Dmel\CG11400 (GH01142p), Drosophila melanogaster

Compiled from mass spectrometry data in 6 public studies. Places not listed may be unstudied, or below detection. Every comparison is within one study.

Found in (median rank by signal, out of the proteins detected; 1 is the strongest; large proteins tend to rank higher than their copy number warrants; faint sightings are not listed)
  head [rank 1900 of 5300 (3 studies, 1800 to 3600)]
  larva [rank 3000 of 5000 (1 study)]
  prepupa [rank 3700 of 6900 (1 study)]
  testis [rank 3600 of 5700 (1 study)]

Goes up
  salm knockdown vs wild type, in indirect flight muscles of adult Drosophila melanogaster: 3-fold (n=2)

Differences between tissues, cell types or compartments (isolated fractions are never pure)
  jump muscle vs flight muscle, in Drosophila melanogaster: 1.7-fold higher (n=2)